LMXM_08_29_0251 – Fe2OG dioxygenase domain-containing protein, Leishmania mexicana

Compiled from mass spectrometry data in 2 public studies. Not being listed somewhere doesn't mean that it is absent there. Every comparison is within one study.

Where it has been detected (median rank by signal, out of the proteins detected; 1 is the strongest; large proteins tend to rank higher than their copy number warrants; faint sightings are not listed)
* cultured cells	rank 190 of 500 (1 study)

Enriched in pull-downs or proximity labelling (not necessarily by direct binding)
* probe 1 pull-down vs DMSO no-probe control — live Leishmania mexicana promastigotes, streptavidin pull-down after click-chemistry labelling — 2.1-fold (n=2)
* probe 2 pull-down vs DMSO no-probe control — live Leishmania mexicana promastigotes, streptavidin pull-down after click-chemistry labelling — 2.5-fold (n=2)